Polar metabolites in human liver cancer cell lines

Liver cancer cell lines from a large cancer cell line encyclopedia were grown in DMEM or EMEM with fetal bovine serum. Cells were washed with cold saline and quenched in cold 80% methanol. A targeted set of amino acids, acylcarnitines, choline derivatives and other polar metabolites was measured by HILIC with positive-mode triple-quadrupole mass spectrometry.

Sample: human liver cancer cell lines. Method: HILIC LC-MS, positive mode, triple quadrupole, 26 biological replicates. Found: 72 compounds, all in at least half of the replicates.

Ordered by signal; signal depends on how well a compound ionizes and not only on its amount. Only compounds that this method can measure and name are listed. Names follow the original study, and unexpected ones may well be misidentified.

Proline; Isoleucine; Leucine; CAR 2:0; Phenylalanine; Betaine; Glutamine; Choline; Glutamic acid; Arginine; Creatine; Histidine; 1-Methylnicotinamide; Lysine; Valine; Thiamine; Carnitine; CAR 3:0.
Putrescine; Gamma-butyrobetaine; Butyrylcarnitine or Isobutyrylcarnitine; Glycerophosphocholine; Threonine; Creatinine; Tryptophan; Pyroglutamic acid; Ornithine; Alanine; Taurine; Methionine; Serine; Valerylcarnitine or Isovalerylcarnitine or 2-Methylbutyroylcarnitine; Asparagine; Tyrosine; Symmetric dimethylarginine or Asymmetric dimethylarginine; Aspartic acid.
Nicotinamide; Hydroxyproline; Allantoin; Dimethylglycine; GABA; Carnosine; Adenosine; beta-Alanine; Citrulline; Methionine sulfoxide; CAR 3:0;DC; CAR 16:0; NMMA; CAR 6:0; Kynurenic acid; CAR 18:1; Xanthosine; N-Carbamoyl-beta-alanine.
Glycine; 2'-Deoxycytidine; Thymidine; S-Adenosylhomocysteine; CAR 18:0; CAR 14:0; Homocysteine; Anthranilic acid; 2'-Deoxyadenosine; Hexose; Serotonin; CAR 12:0; Sarcosine; Acetylglycine; 5-Hydroxyindoleacetic acid; Heptanoylcarnitine; Anserine; CAR 20:4.

Proline, the branched-chain amino acids, acetylcarnitine and betaine dominate. 1-Methylnicotinamide, made by nicotinamide N-methyltransferase, ranks in the top fifteen. Signals reflect ionization efficiency as well as amount, so weakly ionizing metabolites such as glycine and hexose sit low even though they are plentiful in cells.